# PLEKHG4B, Pleckstrin homology domain-containing family G member 4B, Homo sapiens

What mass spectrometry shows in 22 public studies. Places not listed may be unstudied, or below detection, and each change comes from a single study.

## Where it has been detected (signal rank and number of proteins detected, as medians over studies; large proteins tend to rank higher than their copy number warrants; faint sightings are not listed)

hCMEC/D3 cells  #1400 of 3200 (1 study)
embryonic stem cells  #5300 of 9000 (1 study)
embryoid bodies  #5500 of 9500 (1 study)
Mast97 cells  #5400 of 8700 (1 study)
induced pluripotent stem cells  #5200 of 8000 (3 studies, 4900 to 5200)
iPSC-derived astrocytes (Homo sapiens with JC polyomavirus)  #5200 of 7600 (1 study)
COR-L24 cells  #5800 of 8500 (1 study)
foreskin fibroblasts  #6000 of 9000 (1 study)
NCI-H660 cells  #6600 of 9500 (1 study)

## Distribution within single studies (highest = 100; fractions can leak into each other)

HCC1187 cells 100, BT-549 cells 23, SK-BR-3 cells 21, HCC1937 cells 15, down to MCF7 cells 10
T47D cells 100, MDA-MB-157 cells 91, HCC38 cells 75, CAL-51 cells 64, down to MCF7 cells 23
HCC2157 cells 100, SUM185PE cells 20, BT-549 cells 20, HCC1937 cells 19, down to MDA-MB-453 cells 16
Kasumi-2 cells 100, 380 cells 96, RCH-ACV cells 84, MHH-CALL-4 cells 78, down to MOLT-16 cells 7

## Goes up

embryoid body differentiation vs undifferentiated stem cells [embryoid bodies differentiated from human HS980 embryonic stem cells vs human HS980 embryonic stem cells]: 1.4-fold (n=3)
large cell neuroendocrine carcinoma vs adenocarcinoma [early-stage non-small cell lung cancer tumours]: 2.8-fold (n=10)

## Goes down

20 µM E2 vs untreated [human BT474 breast cancer cells]: 1.7-fold (n=4)
replicative senescent vs proliferative [NP-40-insoluble fraction of human IMR90 lung fibroblasts]: quantified only in Proliferative (n=4)
serum starvation (0.01% FBS, 1 day) vs complete medium [proliferative early-passage human IMR90 lung fibroblasts]: 1.8-fold (n=3)
replicative senescence vs proliferative [human IMR90 lung fibroblasts]: 1.5-fold (n=4)
replicative senescence vs proliferative, both treated with 8 uM Bortezomib for 4 h [human IMR90 lung fibroblasts]: 1.6-fold (n=4)
day 2 vs day 0 of neuronal differentiation [H9 human embryonic stem cells differentiating into induced neurons by NGN2 induction]: 1.5-fold (n=2)
day 4 vs day 0 of neuronal differentiation [H9 human embryonic stem cells differentiating into induced neurons by NGN2 induction]: 3.9-fold (n=2)
day 6 vs day 0 of neuronal differentiation [H9 human embryonic stem cells differentiating into induced neurons by NGN2 induction]: 6.6-fold (n=2)
day 8 vs day 0 of neuronal differentiation [H9 human embryonic stem cells differentiating into induced neurons by NGN2 induction]: 7.6-fold (n=2); this study has 2 more such comparisons
day 7 of neuronal induction vs undifferentiated iPSCs [human iPSC-derived cells carrying doxycycline-inducible NGN2, cultured feeder-free]: quantified only in iPSC (n=3)
day 14 of neuronal induction vs undifferentiated iPSCs [human iPSC-derived cells carrying doxycycline-inducible NGN2, cultured feeder-free]: 3.6-fold (n=3)
iPSC-derived endothelial cells (day 21) vs undifferentiated iPSCs [human iPSC-derived endothelial cells vs human induced pluripotent stem cells]: quantified only in iPSC (n=3)
passage 0 vs day 17 of differentiation [human induced pluripotent stem cells differentiated into keratinocytes in culture]: 1.7-fold (n=5)
day 3 of neuronal differentiation vs undifferentiated iPSCs [human KOLF2.1J iPSCs differentiated into neurons in culture]: 2.3-fold (n=5)
day 7 of neuronal differentiation vs undifferentiated iPSCs [human KOLF2.1J iPSCs differentiated into neurons in culture]: quantified only in day 0 (n=5)
day 10 of neuronal differentiation vs undifferentiated iPSCs [human KOLF2.1J iPSCs differentiated into neurons in culture]: quantified only in day 0 (n=5)
day 14 of neuronal differentiation vs undifferentiated iPSCs [human KOLF2.1J iPSCs differentiated into neurons in culture]: quantified only in day 0 (n=5)
day 21 of neuronal differentiation vs undifferentiated iPSCs [human KOLF2.1J iPSCs differentiated into neurons in culture]: quantified only in day 0 (n=5)
day 4 of differentiation vs day 0 iPSCs [human Ff-I01 iPSCs differentiated into hepatocyte-like cells in 2D culture]: 2.5-fold (n=2)
day 7 of differentiation vs day 0 iPSCs [human Ff-I01 iPSCs differentiated into hepatocyte-like cells in 2D culture]: 2.7-fold (n=3)
day 9 of differentiation vs day 0 iPSCs [human Ff-I01 iPSCs differentiated into hepatocyte-like cells in 2D culture]: 3-fold (n=3)
day 11 of differentiation vs day 0 iPSCs [human Ff-I01 iPSCs differentiated into hepatocyte-like cells in 2D culture]: 4.1-fold (n=3); this study has 2 more such comparisons
differentiated vs undifferentiated, wild type [human SH-SY5Y neuroblastoma cells]: 5.5-fold (n=3)

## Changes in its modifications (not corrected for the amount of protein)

S1085 phosphorylation (Q96PX9): 10% serum (10 min) vs untreated [human BT-474 cells]: 1.6-fold lower (n=4)
S1142 phosphorylation (Q96PX9): 10% serum (10 min) vs untreated [human BT-474 cells]: 1.6-fold higher (n=4)
S369 phosphorylation (Q96PX9): 10% serum (10 min) vs untreated [human BT-474 cells]: 1.8-fold lower (n=4)
T432 phosphorylation (Q96PX9): MRTX1257 (72 h) vs DMSO [human NCI-H358 lung cancer cells]: 2.1-fold higher (n=4)
T996 phosphorylation (Q96PX9): 10% serum (10 min) vs untreated [human BT-474 cells]: 29-fold lower (n=4)